## Mus musculus Peroxisomal membrane protein 11C (Pex11g) [Q6P6M5]

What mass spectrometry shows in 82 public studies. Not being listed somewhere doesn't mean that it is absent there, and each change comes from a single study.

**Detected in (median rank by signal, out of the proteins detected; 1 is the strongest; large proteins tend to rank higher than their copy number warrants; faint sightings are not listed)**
  kidney tubules	rank 1700 of 6100 (2 studies, 1500 to 1900)
  hepatocytes	rank 2300 of 6600 (3 studies, 960 to 2600)
  liver	rank 2300 of 5400 (55 studies, middle half 1900 to 2900)
  epididymal white adipose tissue	rank 2300 of 4400 (1 study)
  kidney	rank 3300 of 6600 (9 studies, middle half 2400 to 3500)
  round spermatids	rank 3200 of 6100 (2 studies, 3000 to 3400)
  subcutaneous adipose tissue	rank 3900 of 8700 (1 study)
  brown adipose tissue	rank 3900 of 7900 (1 study)
  visceral adipose tissue	rank 4400 of 8700 (1 study)
  colon epithelium (Mus musculus with Citrobacter rodentium)	rank 3900 of 6300 (1 study)
  colon	rank 4800 of 9400 (2 studies, 3100 to 6500)
  testis	rank 4700 of 8400 (1 study)
  colon epithelial cells	rank 4800 of 7300 (2 studies, 4100 to 5400)
  gonadal white adipocytes	rank 5200 of 7600 (1 study)
  pancreatic islets	rank 5700 of 8500 (2 studies, 5700 to 5800)
  brain	rank 6600 of 11000 (1 study)

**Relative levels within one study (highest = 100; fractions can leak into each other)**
  kidney 100, liver 78, brain 11
  liver 100, kidney 69, brain 17

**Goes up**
  naive CD4 T cells from mouse lymph nodes, FACS sorted and activated for 20 h on plate-bound anti-CD3 and anti-CD28; Cmtr1 conditional knockout vs control: 1.6x (n=4)
  EpCAM+ colonic epithelial cells sorted from distal colon of C57BL/6 mice; CRM12 C. rodentium-attached cells (6 dpi) vs uninfected: 1.3x (n=3)
  kidney of C57BL/6J mice; 4 weeks vs 1 week of age: 2.4x (n=10)
  liver of male C57BL/6 mice; NPLC0393 vs no NPLC0393, both with CCl4: 1.4x (n=3)
  liver of mice; HPRT1 DsiRNA lipid nanoparticles vs no lipid nanoparticles, LDLR knockout: 1.5x (n=3)
  cytoplasmic fraction of livers from 3-month-old C57BL/6 mice; hepatocyte Atg7 knockout with p62 S351A vs control: 2x
  cytoplasmic fraction of livers from 3-month-old C57BL/6 mice; hepatocyte Atg7 knockout with p62 T352A vs control: 1.9x
  liver of mice; high-fat diet vs low-fat diet: 1.5x (n=5)
  sorted male germ cells from mouse testis; round spermatids vs late diplotene spermatocytes: 2x (n=3)
  small intestinal crypts of young mice; dietary restriction vs ad libitum feeding: 2x (n=4)
  sorted male germ cells from mouse testis; zygotene vs leptotene spermatocytes: 3.6x (n=3)
  sorted male germ cells from mouse testis; early pachytene vs zygotene spermatocytes: 3.6x (n=3)
  subcutaneous white adipose tissue of male C57BL/6J mice; cold (5 °C) vs thermoneutral (30 °C), 3 weeks: 1.9x (n=5)

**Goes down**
  kidney of adult mice; unilateral ureteral obstruction vs sham operation: quantified only in Sham (n=5)
  mitochondria isolated from liver of adult C3H/HeJ mice; DEN-induced tumor vs saline-treated liver: 2x (n=8)
  liver of C57BL/6N-background mice; Apc/Smad4 intestinal cancer cachexia vs wild-type littermates, females: 1.3x (n=2)
  livers of adult female mice after 24 h fasting; hepatocyte Tsc1 knockout with RagA GTP vs wild type: 1.4x (n=4)
  liver of mice; high-fat diet vs normal chow diet: 1.5x (n=8)

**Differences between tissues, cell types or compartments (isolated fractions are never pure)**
  Mus musculus; kidney vs brain: 8.8x higher (n=2)
  Mus musculus; kidney vs brain: 4x higher (n=2)
  hepatocytes sorted by CD73 and E-cadherin from mouse liver; lobule layer 8 vs lobule layer 1: 1.8x lower (n=5)
  Mus musculus; liver vs brain: 7x higher (n=2)
  Mus musculus; liver vs brain: 5.8x higher (n=2)